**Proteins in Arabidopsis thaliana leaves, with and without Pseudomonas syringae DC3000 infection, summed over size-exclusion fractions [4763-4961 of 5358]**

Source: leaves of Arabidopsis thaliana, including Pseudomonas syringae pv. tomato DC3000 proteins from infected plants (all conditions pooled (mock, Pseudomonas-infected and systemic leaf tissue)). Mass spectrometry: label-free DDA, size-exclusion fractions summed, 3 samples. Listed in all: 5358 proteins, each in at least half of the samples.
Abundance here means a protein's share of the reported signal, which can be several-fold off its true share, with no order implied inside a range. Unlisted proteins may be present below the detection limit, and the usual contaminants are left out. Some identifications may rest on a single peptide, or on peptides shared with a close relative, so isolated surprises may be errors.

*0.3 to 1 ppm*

| symbol | accession | description | matched species |
| --- | --- | --- | --- |
| ABCG12 | Q9C8K2 | ABC transporter G family member 12 | Arabidopsis thaliana |
| ACA1 | O04846 | Alpha carbonic anhydrase 1, chloroplastic | Arabidopsis thaliana |
| AGD2 | Q84M96 | Probable aldo-keto reductase 2 | Arabidopsis thaliana |
| ALBA1 | Q93VA8 | Alba DNA/RNA-binding protein | Arabidopsis thaliana |
| ARFA1F | Q6ID97 | ADP-ribosylation factor | Arabidopsis thaliana |
| aroA | Q888I3 | 3-phosphoshikimate 1-carboxyvinyltransferase | Pseudomonas syringae |
| aroB | Q87V15 | 3-dehydroquinate synthase | Pseudomonas syringae |
| ARP | A0A1P8AX21 | DNA-(apurinic or apyrimidinic site) endonuclease | Arabidopsis thaliana |
| ASK1 | P43288 | Shaggy-related protein kinase alpha | Arabidopsis thaliana |
| At1g07360 | Q9LNV5 | Zinc finger CCCH domain-containing protein 4 | Arabidopsis thaliana |
| At1g09390 | O80522 | GDSL esterase/lipase At1g09390 | Arabidopsis thaliana |
| At1g25460 | F4ICH9 | NAD(P)-binding Rossmann-fold superfamily protein | Arabidopsis thaliana |
| At1g26170 | F4IE40 | ARM repeat superfamily protein | Arabidopsis thaliana |
| At1g27090 | Q9LFX8 | Glycine-rich protein | Arabidopsis thaliana |
| At1g29370 | Q8VZT4 | RNA polymerase II degradation factor-like protein (DUF1296) | Arabidopsis thaliana |
| At1g30570 | Q9SA72 | Probable receptor-like protein kinase At1g30570 | Arabidopsis thaliana |
| At1g30680 | B5X582 | Twinkle homolog protein, chloroplastic/mitochondrial | Arabidopsis thaliana |
| At1g48170 | Q8VYQ0 | Proteasome assembly chaperone | Arabidopsis thaliana |
| At1g48610 | Q3ECU3 | AT hook motif-containing protein | Arabidopsis thaliana |
| At1g53345 | F4HRG2 | DHHA1 domain protein | Arabidopsis thaliana |
| At1g59950 | Q1PFI5 | Aldo/keto reductase | Arabidopsis thaliana |
| At1g62850 | A0A1P8AU33 | Class I peptide chain release factor | Arabidopsis thaliana |
| At1g66250 | Q9C7U5 | Glucan endo-1,3-beta-glucosidase 2 | Arabidopsis thaliana |
| At1g69210 | Q94JV0 | At1g69210/F4N2_11 | Arabidopsis thaliana |
| At1g69526 | B4F7P0 | At1g69526 | Arabidopsis thaliana |
| At2g02570 | F4IR82 | Nucleic acid binding/RNA binding protein | Arabidopsis thaliana |
| At2g27360 | Q9ZQI3 | GDSL esterase/lipase At2g27360 | Arabidopsis thaliana |
| At2g38610 | Q9ZVI3 | KH domain-containing protein At2g38610 | Arabidopsis thaliana |
| At2g42710 | Q8RWT4 | Large ribosomal subunit protein uL1c | Arabidopsis thaliana |
| At3g02710 | A3KPF3 | ARM repeat superfamily protein | Arabidopsis thaliana |
| At3g25290 | Q9LSE7 | Cytochrome b561 and DOMON domain-containing protein At3g25290 | Arabidopsis thaliana |
| At3g45310 | F4J5J9 | cathepsin H | Arabidopsis thaliana |
| At3g50280 | Q9SND9 | Uncharacterized acetyltransferase At3g50280 | Arabidopsis thaliana |
| At3g55020 | A0A1I9LNZ9 | Ypt/Rab-GAP domain of gyp1p superfamily protein | Arabidopsis thaliana |
| At3g56120 | Q93YU6 | tRNA (guanine(37)-N(1))-methyltransferase 1 | Arabidopsis thaliana |
| At3g58470 | Q93Z55 | Protein-lysine N-methyltransferase At3g58470 | Arabidopsis thaliana |
| At3g59490 | A0A1I9LP78 | Uncharacterized protein | Arabidopsis thaliana |
| At4g25660 | Q9SZZ4 | At4g25660 | Arabidopsis thaliana |
| At4g25680 | Q9SZZ6 | At4g25680 | Arabidopsis thaliana |
| At4g26650 | Q8W569 | AT4g26650/T15N24_100 | Arabidopsis thaliana |
| At4g32960 | O82638 | BRISC and BRCA1-A complex member 1 | Arabidopsis thaliana |
| At4g38020 | Q8GYL4 | At4g38020 | Arabidopsis thaliana |
| At5g08180 | Q9LEY9 | H/ACA ribonucleoprotein complex subunit 2-like protein | Arabidopsis thaliana |
| At5g14720 | Q84WU5 | Protein kinase superfamily protein | Arabidopsis thaliana |
| At5g20200 | F4K465 | Nucleoporin-like protein | Arabidopsis thaliana |
| At5g43910 | A0A1P8BG22 | PfkB-like carbohydrate kinase family protein | Arabidopsis thaliana |
| At5g53310 | Q9ASY2 | AT5g53310/K19E1_11 | Arabidopsis thaliana |
| At5g59480 | Q9LTI2 | Haloacid dehalogenase-like hydrolase (HAD) superfamily protein | Arabidopsis thaliana |
| ATG16 | Q6NNP0 | Autophagy-related protein 16 | Arabidopsis thaliana |
| ATG18B | F4JQB6 | Autophagy 18 B-like protein | Arabidopsis thaliana |
| ATG18C | Q8GYD7 | Autophagy-related protein 18c | Arabidopsis thaliana |
| ATS3A | Q681K2 | Embryo-specific protein ATS3A | Arabidopsis thaliana |
| AUG1 | F4IK01 | AUGMIN subunit 1 | Arabidopsis thaliana |
| azoR2 | Q87UC3 | FMN-dependent NADH:quinone oxidoreductase 2 | Pseudomonas syringae |
| B'ZETA | Q9LVE2 | Serine/threonine protein phosphatase 2A 59 kDa regulatory subunit B' zeta isoform | Arabidopsis thaliana |
| BAM5 | A0A1P8B7H0 | Beta-amylase | Arabidopsis thaliana |
| BCB | Q07488 | Blue copper protein | Arabidopsis thaliana |
| bfr | Q87XL8 | Bacterioferritin | Pseudomonas syringae |
| BGAL12 | A0A1P8B829 | Beta-galactosidase | Arabidopsis thaliana |
| CALS7 | E9KSP0 | 1,3-beta-glucan synthase | Arabidopsis thaliana |
| CAM5 | Q682T9 | Calmodulin-5 | Arabidopsis thaliana |
| CDC73 | Q9LJ87 | Protein CDC73 homolog | Arabidopsis thaliana |
| CEK3 | A0A1P8B6C2 | Protein kinase superfamily protein | Arabidopsis thaliana |
| cheZ | Q884V5 | Protein phosphatase CheZ | Pseudomonas syringae |
| CHL | Q9STS7 | Chloroplastic lipocalin | Arabidopsis thaliana |
| CHMP1A | Q8LE58 | ESCRT-related protein CHMP1A | Arabidopsis thaliana |
| CIB22 | Q945M1 | NADH dehydrogenase [ubiquinone] 1 beta subcomplex subunit 9 | Arabidopsis thaliana |
| CKA4 | O64816 | Casein kinase II subunit alpha-4, chloroplastic | Arabidopsis thaliana |
| CKX4 | F4JNR1 | cytokinin dehydrogenase | Arabidopsis thaliana |
| CRK12 | A0A1P8B4R8 | Cysteine-rich RLK (RECEPTOR-like protein kinase) 12 | Arabidopsis thaliana |
| CRK2 | Q9CAL3 | Cysteine-rich receptor-like protein kinase 2 | Arabidopsis thaliana |
| CRR21 | Q9FM64 | Pentatricopeptide repeat-containing protein At5g55740, chloroplastic | Arabidopsis thaliana |
| CSU1 | Q9SY88 | E3 ubiquitin-protein ligase CSU1 | Arabidopsis thaliana |
| CTF2A | Q9ZQN9 | FAD/NAD(P)-binding oxidoreductase family protein | Arabidopsis thaliana |
| cysS | Q87YQ2 | Cysteine--tRNA ligase | Pseudomonas syringae |
| dapB | Q87WP2 | 4-hydroxy-tetrahydrodipicolinate reductase | Pseudomonas syringae |
| DJ1C | Q8VY09 | Protein DJ-1 homolog C | Arabidopsis thaliana |
| EIF4B3 | Q9SZP8 | Eukaryotic translation initiation factor 4B3 | Arabidopsis thaliana |
| ERD15 | Q39096 | Protein EARLY RESPONSIVE TO DEHYDRATION 15 | Arabidopsis thaliana |
| ETG1 | Q501D5 | Mini-chromosome maintenance complex-binding protein | Arabidopsis thaliana |
| F13G24.170 | Q9SD87 | Dentin sialophosphoprotein-like protein | Arabidopsis thaliana |
| F28J15.5 | Q9C7D5 | DNA binding protein | Arabidopsis thaliana |
| F6H11.40 | O49532 | Protein arginine N-methyltransferase 2 | Arabidopsis thaliana |
| FEN1 | O65251 | Flap endonuclease 1 | Arabidopsis thaliana |
| FKBP12 | Q8LGG0 | Peptidyl-prolyl cis-trans isomerase FKBP12 | Arabidopsis thaliana |
| GAD4 | Q9ZPS3 | Glutamate decarboxylase 4 | Arabidopsis thaliana |
| GFAT1 | Q9LIP9 | Glutamine--fructose-6-phosphate aminotransferase [isomerizing] 1 | Arabidopsis thaliana |
| gshA | Q88AR1 | Glutamate--cysteine ligase | Pseudomonas syringae |
| GSTU24 | Q9SHH6 | Glutathione S-transferase U24 | Arabidopsis thaliana |
| GULLO6 | O81032 | Probable L-gulonolactone oxidase 6 | Arabidopsis thaliana |
| hisB | Q87UG0 | Imidazoleglycerol-phosphate dehydratase | Pseudomonas syringae |
| hisG | Q87WV4 | ATP phosphoribosyltransferase | Pseudomonas syringae |
| hldE | Q87VF4 | Bifunctional protein HldE | Pseudomonas syringae |
| HRU1 | Q9M9P5 | Adenine nucleotide alpha hydrolases-like superfamily protein | Arabidopsis thaliana |
| HSBP | Q8GW48 | Heat shock factor-binding protein | Arabidopsis thaliana |
| ILR1 | P54968 | IAA-amino acid hydrolase ILR1 | Arabidopsis thaliana |
| INVB | Q9SW48 | Probable alkaline/neutral invertase B | Arabidopsis thaliana |
| ispB | Q889F4 | Octaprenyl diphosphate synthase | Pseudomonas syringae |
| LAMP1 | Q7Y228 | Probable glutamate carboxypeptidase LAMP1 | Arabidopsis thaliana |
| LARP6A | Q94A38 | La-related protein 6A | Arabidopsis thaliana |
| LIP1P | Q8LEE8 | Lipoyl synthase, chloroplastic | Arabidopsis thaliana |
| LON2 | O64948 | Lon protease homolog 2, peroxisomal | Arabidopsis thaliana |
| LPA19 | A0A1P8ASY3 | Photosystem II 11 kDa protein-like protein | Arabidopsis thaliana |
| lsyA-2 | Q88B08 | Diaminopimelate decarboxylase | Pseudomonas syringae |
| MAIL1 | Q9SK32 | Protein MAIN-LIKE 1 | Arabidopsis thaliana |
| MAX2 | Q9SIM9 | F-box protein MAX2 | Arabidopsis thaliana |
| MED15A | F4I171 | Mediator of RNA polymerase II transcription subunit 15a | Arabidopsis thaliana |
| MEE14 | Q9XIM0 | CCG-binding protein 1 | Arabidopsis thaliana |
| MEE18 | Q8H0T0 | At2g34090 | Arabidopsis thaliana |
| MEE40 | Q9LFF1 | Pentatricopeptide repeat-containing protein At3g53700, chloroplastic | Arabidopsis thaliana |
| MEM1 | F4I045 | C3HC zinc finger-like protein | Arabidopsis thaliana |
| MKK3 | A0A1P8BGC3 | mitogen-activated protein kinase kinase | Arabidopsis thaliana |
| MKK5 | Q8RXG3 | Mitogen-activated protein kinase kinase 5 | Arabidopsis thaliana |
| MNC17.12 | F4KHT9 | Myosin heavy chain-like protein | Arabidopsis thaliana |
| MRPL11 | Q9SVW7 | Large ribosomal subunit protein uL11m | Arabidopsis thaliana |
| MSJ1.2 | Q9FMG6 | Dbj|BAA96220.1 | Arabidopsis thaliana |
| MTERF5 | F4JVI3 | Transcription termination factor MTERF5, chloroplastic | Arabidopsis thaliana |
| MXF12.100 | Q9FID1 | Acyltransferase-like protein | Arabidopsis thaliana |
| NAC095 | Q9FLM0 | At5g41090 | Arabidopsis thaliana |
| nadC | Q888R8 | Probable nicotinate-nucleotide pyrophosphorylase [carboxylating] | Pseudomonas syringae |
| NFD3 | Q8VZT8 | Small ribosomal subunit protein uS11m | Arabidopsis thaliana |
| NOP5-2 | Q9MAB3 | Probable nucleolar protein 5-2 | Arabidopsis thaliana |
| NOT2A | Q0WP31 | NOT2 / NOT3 / NOT5 family | Arabidopsis thaliana |
| NPF6.4 | Q9LVE0 | Protein NRT1/ PTR FAMILY 6.4 | Arabidopsis thaliana |
| NPSN13 | F4J563 | Plant snare 13 | Arabidopsis thaliana |
| NRPB10 | Q8LFJ6 | DNA-directed RNA polymerases II, IV and V subunit 10 | Arabidopsis thaliana |
| NUB1 | Q500V3 | At2g12550 | Arabidopsis thaliana |
| PAL2 | P45724 | Phenylalanine ammonia-lyase 2 | Arabidopsis thaliana |
| PCMP-H33 | O82380 | Pentatricopeptide repeat-containing protein At2g29760, chloroplastic | Arabidopsis thaliana |
| pdxJ | Q87XG4 | Pyridoxine 5'-phosphate synthase | Pseudomonas syringae |
| PER19 | O22959 | Peroxidase 19 | Arabidopsis thaliana |
| PFC1 | A0A1P8ATD7 | rRNA adenine N(6)-methyltransferase | Arabidopsis thaliana |
| pheT | Q883H7 | Phenylalanine--tRNA ligase beta subunit | Pseudomonas syringae |
| PMEI12 | Q9FJR5 | Pectinesterase inhibitor 12 | Arabidopsis thaliana |
| PRA1B4 | O80915 | PRA1 family protein B4 | Arabidopsis thaliana |
| PRT6 | A0A1P8BFH3 | E3 ubiquitin-protein ligase | Arabidopsis thaliana |
| PSPTO_0166 | Q88B53 | Glycine/betaine family, ABC transporter, substrate-binding protein | Pseudomonas syringae |
| PSPTO_0451 | Q88AE1 | Retropepsin-like aspartic endopeptidase domain-containing protein | Pseudomonas syringae |
| PSPTO_0683 | Q889R6 | DUF2796 domain-containing protein | Pseudomonas syringae |
| PSPTO_0759 | Q889J0 | Bmp family protein | Pseudomonas syringae |
| PSPTO_0954 | Q888R2 | phosphoenolpyruvate--protein phosphotransferase | Pseudomonas syringae |
| PSPTO_1244 | Q887P7 | UPF0246 protein PSPTO_1244 | Pseudomonas syringae |
| PSPTO_1772 | Q885Q9 | Phospho-2-dehydro-3-deoxyheptonate aldolase | Pseudomonas syringae |
| PSPTO_2068 | Q884M0 | EthD domain-containing protein | Pseudomonas syringae |
| PSPTO_2458 | Q883B0 | GAD-like domain protein | Pseudomonas syringae |
| PSPTO_2711 | Q882B8 | Response regulator | Pseudomonas syringae |
| PSPTO_2862 | Q881M7 | Oxidoreductase, molybdopterin-binding subunit | Pseudomonas syringae |
| PSPTO_3129 | Q880M5 | DUF2934 domain-containing protein | Pseudomonas syringae |
| PSPTO_3332 | Q87ZU2 | Alkaline metalloendoprotease | Pseudomonas syringae |
| PSPTO_3381 | Q87ZP3 | DNA-binding response regulator | Pseudomonas syringae |
| PSPTO_3487 | Q87ZE2 | DnaK suppressor protein, putative | Pseudomonas syringae |
| PSPTO_3778 | Q87YL7 | BNR/Asp-box repeat protein | Pseudomonas syringae |
| PSPTO_3786 | Q87YK9 | PspA/IM30 family protein | Pseudomonas syringae |
| PSPTO_4298 | Q87X90 | Flavin reductase like domain-containing protein | Pseudomonas syringae |
| PSPTO_4914 | Q87VM2 | Oxidoreductase, short chain dehydrogenase/reductase family | Pseudomonas syringae |
| PSPTO_4957 | Q87VH9 | Phosphoserine phosphatase | Pseudomonas syringae |
| PSPTO_5041 | Q87V98 | Dihydroorotase, multifunctional complex type | Pseudomonas syringae |
| PSPTO_5404 | Q87UA1 | Potassium binding protein Kbp | Pseudomonas syringae |
| PSPTO_5461 | Q87U53 | glutaryl-CoA dehydrogenase (ETF) | Pseudomonas syringae |
| PSPTO_A0008 | Q88BQ6 | Partion protein, ParB family | Pseudomonas syringae |
| PTAC13 | Q94AA3 | AT3g09210/F3L24_8 | Arabidopsis thaliana |
| PTAC14 | Q84JF5 | Protein PLASTID TRANSCRIPTIONALLY ACTIVE 14 | Arabidopsis thaliana |
| ptsP | Q87UL2 | phosphoenolpyruvate--protein phosphotransferase | Pseudomonas syringae |
| PXMT1 | Q9C9M3 | Paraxanthine methyltransferase 1 | Arabidopsis thaliana |
| RBX1A | Q940X7 | RING-box protein 1a | Arabidopsis thaliana |
| RH21 | P93008 | DEAD-box ATP-dependent RNA helicase 21 | Arabidopsis thaliana |
| RH47 | Q8W4E1 | DEAD-box ATP-dependent RNA helicase 47, mitochondrial | Arabidopsis thaliana |
| RMD5 | Q9T075 | Protein RMD5 homolog | Arabidopsis thaliana |
| RPP1C | Q8LEQ0 | Large ribosomal subunit protein P1y | Arabidopsis thaliana |
| RPS19B | Q9LF30 | Small ribosomal subunit protein eS19y | Arabidopsis thaliana |
| RPS26A | P49206 | Small ribosomal subunit protein eS26y | Arabidopsis thaliana |
| RPS7 | P92557 | Small ribosomal subunit protein uS7m | Arabidopsis thaliana |
| RUB2 | Q8RUC6 | Ubiquitin-NEDD8-like protein RUB2 | Arabidopsis thaliana |
| SEU | Q8W234 | Transcriptional corepressor SEUSS | Arabidopsis thaliana |
| SKIP22 | Q9ZUB8 | F-box protein SKIP22 | Arabidopsis thaliana |
| SMG7 | A0A1P8BBV1 | Telomerase activating protein Est1 | Arabidopsis thaliana |
| SOV | Q0WPN0 | Inactive exonuclease DIS3L2 | Arabidopsis thaliana |
| SPS4F | A0A1P8B6D9 | Sucrose-phosphate synthase | Arabidopsis thaliana |
| SSL11 | P92976 | Protein STRICTOSIDINE SYNTHASE-LIKE 11 | Arabidopsis thaliana |
| SWIB2 | O82326 | Expressed protein | Arabidopsis thaliana |
| SYP22 | P93654 | Syntaxin-22 | Arabidopsis thaliana |
| SYP71 | Q9SF29 | Syntaxin-71 | Arabidopsis thaliana |
| T16L24.180 | Q9M1A5 | 2-(3-amino-3-carboxypropyl)histidine synthase subunit 2 | Arabidopsis thaliana |
| TCF1 | Q9M2S1 | Regulator of chromosome condensation (RCC1) family protein | Arabidopsis thaliana |
| tldD | Q87WS8 | TldD protein | Pseudomonas syringae |
| TOC75-3 | Q9STE8 | Protein TOC75-3, chloroplastic | Arabidopsis thaliana |
| TPS9 | Q9LRA7 | Probable alpha,alpha-trehalose-phosphate synthase [UDP-forming] 9 | Arabidopsis thaliana |
| trpG | Q88A05 | Anthranilate synthase, component II | Pseudomonas syringae |
| tvrR | Q87Z55 | TetR-like virulence regulator | Pseudomonas syringae |
| UBC8 | P35131 | Ubiquitin-conjugating enzyme E2 8 | Arabidopsis thaliana |
| UGT71D1 | O82383 | UDP-glycosyltransferase 71D1 | Arabidopsis thaliana |
| UGT76E9 | Q9LS21 | UDP-glycosyltransferase 76E9 | Arabidopsis thaliana |
| UGT86A2 | Q9ZUV0 | UDP-glycosyltransferase 86A2 | Arabidopsis thaliana |
| VIR | F4J8G7 | Protein virilizer homolog | Arabidopsis thaliana |
| VPS25 | Q8VZC9 | Vacuolar protein sorting-associated protein 25 | Arabidopsis thaliana |
| VRN1 | Q8L3W1 | B3 domain-containing transcription factor VRN1 | Arabidopsis thaliana |
| XBCP3 | Q0WVJ5 | At1g09850 | Arabidopsis thaliana |
| XTH32 | Q9SJL9 | Probable xyloglucan endotransglucosylase/hydrolase protein 32 | Arabidopsis thaliana |
| ZFN1 | A0A1I9LM16 | Zinc finger protein 1 | Arabidopsis thaliana |